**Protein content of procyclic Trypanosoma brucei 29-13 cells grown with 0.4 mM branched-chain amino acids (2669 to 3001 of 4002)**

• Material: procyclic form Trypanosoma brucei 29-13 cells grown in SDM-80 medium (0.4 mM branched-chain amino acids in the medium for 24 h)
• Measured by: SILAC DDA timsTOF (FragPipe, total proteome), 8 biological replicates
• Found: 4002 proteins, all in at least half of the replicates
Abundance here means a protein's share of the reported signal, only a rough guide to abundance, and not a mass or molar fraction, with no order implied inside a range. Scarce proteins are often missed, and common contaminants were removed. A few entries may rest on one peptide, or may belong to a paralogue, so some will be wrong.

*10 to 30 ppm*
gene,description
REL2,"RNA-editing ligase 2, mitochondrial"
Tb06.3A7.960,
Tb07.11L3.90,
Tb10.v4.0037,Uncharacterized protein
Tb10.v4.0039,Uncharacterized protein
Tb11.v5.0164,
Tb11.v5.0166,
Tb11.v5.0201,
Tb11.v5.0237,
Tb11.v5.0245,
Tb11.v5.0258,
Tb11.v5.0269,
Tb11.v5.0325,
Tb11.v5.0436,
Tb11.v5.0519,
Tb11.v5.0564,
TB927.1.1000,Protein-serine/threonine kinase
TB927.1.1200,Uncharacterized protein
TB927.1.1680,Transcription elongation factor 1 homolog
TB927.1.1770,"Glutaredoxin, putative"
TB927.1.2190,Raptor N-terminal CASPase-like domain-containing protein
TB927.1.2990,PROP1-like PPR domain-containing protein
TB927.1.3250,DUF4456 domain-containing protein
Tb927.1.4220,
TB927.1.4230,Uncharacterized protein
TB927.1.4720,SET domain-containing protein
TB927.1.5030,"Leucine-rich repeat protein (LRRP), putative"
TB927.1.730,NB-ARC domain-containing protein
Tb927.10.10120,
Tb927.10.10160,
Tb927.10.10740,
Tb927.10.10780,
Tb927.10.11170,
Tb927.10.11270,
Tb927.10.11510,
Tb927.10.11520,
Tb927.10.11570,
Tb927.10.12390,
Tb927.10.12420,
Tb927.10.13140,
Tb927.10.13513,
Tb927.10.13870,
Tb927.10.14200,
Tb927.10.1430,
Tb927.10.14340,
Tb927.10.14690,
Tb927.10.15350,
Tb927.10.15540,
Tb927.10.16060,
Tb927.10.1620,
Tb927.10.1740,
Tb927.10.1860,
Tb927.10.1930,
Tb927.10.1950,
Tb927.10.1960,
Tb927.10.1970,
Tb927.10.210,
Tb927.10.2320,
Tb927.10.2660,
Tb927.10.2780,
Tb927.10.3040,
Tb927.10.3200,
Tb927.10.3330,
Tb927.10.3540,
Tb927.10.4070,
Tb927.10.4930,
Tb927.10.4990,
Tb927.10.5000,
Tb927.10.5260,
Tb927.10.5820,
Tb927.10.6160,
Tb927.10.7210,
Tb927.10.7280,
Tb927.10.7450,
Tb927.10.7590,
Tb927.10.7910,
Tb927.10.8360,
Tb927.10.8590,
Tb927.10.8600,
Tb927.10.8790,
Tb927.10.8820,
Tb927.10.9150,
Tb927.10.9200,
Tb927.10.9240,
Tb927.10.9700,
Tb927.10.9760,
Tb927.11.10020,
Tb927.11.10090,
Tb927.11.1030,
Tb927.11.10400,
Tb927.11.10460,
Tb927.11.10950,
Tb927.11.11030,
Tb927.11.11090,
Tb927.11.11300,
Tb927.11.11340,
Tb927.11.11760,
Tb927.11.11790,
Tb927.11.11920,
Tb927.11.1200,
Tb927.11.12840,
Tb927.11.1300,
Tb927.11.13240,
Tb927.11.13300,
Tb927.11.13340,
Tb927.11.13380,
Tb927.11.13490,
Tb927.11.13680,
Tb927.11.13780,
Tb927.11.13890,
Tb927.11.14280,
Tb927.11.14290,
Tb927.11.14990,
Tb927.11.15170,
Tb927.11.15290,
Tb927.11.15650,
Tb927.11.15690,
Tb927.11.15750,
Tb927.11.15760,
Tb927.11.15770,
Tb927.11.1600,
Tb927.11.16380,
Tb927.11.16450,
Tb927.11.16470,
Tb927.11.16710,
Tb927.11.2220,
Tb927.11.2245,
Tb927.11.2380,
Tb927.11.2490,
Tb927.11.2630,
Tb927.11.2680,
Tb927.11.270,
Tb927.11.2770,
Tb927.11.2940,
Tb927.11.3130,
Tb927.11.3880,
Tb927.11.400,
Tb927.11.4000,
Tb927.11.4180,
Tb927.11.4290,
Tb927.11.4380,
Tb927.11.4810,
Tb927.11.4890,
Tb927.11.5040,
Tb927.11.5150,
Tb927.11.5190,
Tb927.11.6070,
Tb927.11.6150,
Tb927.11.6350,
Tb927.11.6670,
Tb927.11.7200,
Tb927.11.7450,
Tb927.11.7890,
Tb927.11.8060,
Tb927.11.810,
Tb927.11.8190,
Tb927.11.8380,
Tb927.11.8440,
Tb927.11.850,
Tb927.11.8990,
Tb927.11.9140,
Tb927.11.9290,
Tb927.11.9480,
Tb927.11.9750,
Tb927.11.9790,
Tb927.11.9870,
Tb927.2.2530,
Tb927.2.3880,
Tb927.2.4390,
Tb927.2.4520,
Tb927.2.4530,
Tb927.2.4740,
Tb927.2.5020,
Tb927.2.5180,
Tb927.3.1620,
Tb927.3.1730,
Tb927.3.1800,
Tb927.3.1890,
Tb927.3.1980,
Tb927.3.2020,
Tb927.3.2210,
Tb927.3.2300,
Tb927.3.2420,
Tb927.3.3370,
Tb927.3.3880,
Tb927.3.3950,
Tb927.3.4000,
Tb927.3.4210,
Tb927.3.4490,
Tb927.3.4590,
Tb927.3.4640,
Tb927.3.4710,
Tb927.3.4850,
Tb927.3.5130,
Tb927.3.5320,
Tb927.3.5470,
Tb927.3.5570,
Tb927.3.860,
Tb927.4.1520,
Tb927.4.1830,
Tb927.4.200,
Tb927.4.2760,
Tb927.4.3130,
Tb927.4.320,
Tb927.4.3350,
Tb927.4.3670,
Tb927.4.3680,
Tb927.4.4050,
Tb927.4.4600,
Tb927.4.4610,
Tb927.4.4970,
Tb927.4.5110,
Tb927.4.530,
Tb927.4.540,
Tb927.4.770,
Tb927.4.890,
Tb927.4.980,
Tb927.5.1630,
Tb927.5.1940,
Tb927.5.2325,
Tb927.5.2500,
Tb927.5.2640,
Tb927.5.2660,
Tb927.5.2810,
Tb927.5.3110,
Tb927.5.3200,
Tb927.5.3330,
Tb927.5.3520,
Tb927.5.3560,
Tb927.5.4050,
Tb927.5.4120,
Tb927.6.1190,
Tb927.6.160,
Tb927.6.2130,
Tb927.6.2380,
Tb927.6.2630,
Tb927.6.3130,
Tb927.6.3220,
Tb927.6.3420,
Tb927.6.3690,
Tb927.6.4120,
Tb927.6.4200,
Tb927.6.4510,
Tb927.6.4960,
Tb927.6.5140,
Tb927.6.610,
Tb927.7.1070,
Tb927.7.1200,
Tb927.7.1240,
Tb927.7.1260,
Tb927.7.1360,
Tb927.7.1460,
Tb927.7.1550,
Tb927.7.2080,
Tb927.7.2200,
Tb927.7.2310,
Tb927.7.2330,
Tb927.7.2540,
Tb927.7.2990,
Tb927.7.3280,
Tb927.7.3680,
Tb927.7.4020,
Tb927.7.4440,
Tb927.7.4760,
Tb927.7.5130,
Tb927.7.5310,
Tb927.7.550,
Tb927.7.5600,
Tb927.7.5690,
Tb927.7.5840,
Tb927.7.590,
Tb927.7.5920,
Tb927.7.6350,NADH dehydrogenase
Tb927.7.6470,
Tb927.7.660,
Tb927.7.6830,
Tb927.7.7010,
Tb927.7.7140,
Tb927.7.7440,
Tb927.7.7500,
Tb927.7.940,
Tb927.8.1090,
Tb927.8.1360,
Tb927.8.2130,
Tb927.8.2150,
Tb927.8.2620,
Tb927.8.2850,
Tb927.8.3410,
Tb927.8.3660,
Tb927.8.3680,
Tb927.8.3790,
Tb927.8.5100,
Tb927.8.5290,
Tb927.8.5370,
Tb927.8.5650,
Tb927.8.5720,
Tb927.8.6020,
Tb927.8.620,
Tb927.8.6220,
Tb927.8.6250,
Tb927.8.630,
Tb927.8.6360,
Tb927.8.6510,
Tb927.8.6650,
Tb927.8.6680,
Tb927.8.6860,
Tb927.8.6920,
Tb927.8.7790,
Tb927.8.8050,
Tb927.9.10160,
Tb927.9.11870,
Tb927.9.12090,
Tb927.9.12880,
Tb927.9.13330,
Tb927.9.13630,
Tb927.9.14220,
Tb927.9.14570,
Tb927.9.15010,
Tb927.9.15270,
Tb927.9.1710,
Tb927.9.2620,
Tb927.9.3340,
Tb927.9.3350,
Tb927.9.4420,
Tb927.9.7190,
Tb927.9.7830,
Tb927.9.7980,
Tb927.9.8550,
Tb927.9.8650,
Tb927.9.9120,
Tb927.9.9310,
Tb927.9.9740,
VTC1,Vacuolar transporter chaperone complex subunit 1